Title: DUF4200 domain-containing protein (C4B63_17g198) in Trypanosoma cruzi

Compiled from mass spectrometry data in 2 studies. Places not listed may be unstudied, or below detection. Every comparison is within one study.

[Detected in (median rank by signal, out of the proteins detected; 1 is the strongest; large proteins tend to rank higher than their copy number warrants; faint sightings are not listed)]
  trypomastigotes: no. 1300 of 2300 (1 study)
  cultured cells: no. 1600 of 3200 (1 study)

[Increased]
  metacyclic trypomastigotes vs epimastigotes [Trypanosoma cruzi Sylvio X10 metacyclic trypomastigotes purified from culture vs Trypanosoma cruzi Sylvio X10 epimastigotes from axenic culture]: 3.7x (n=4)
  cell-derived trypomastigotes vs epimastigotes [Trypanosoma cruzi Sylvio X10 cell culture-derived trypomastigotes from infected H9-C2 cardiomyocyte cultures vs Trypanosoma cruzi Sylvio X10 epimastigotes from axenic culture]: 3x (n=4)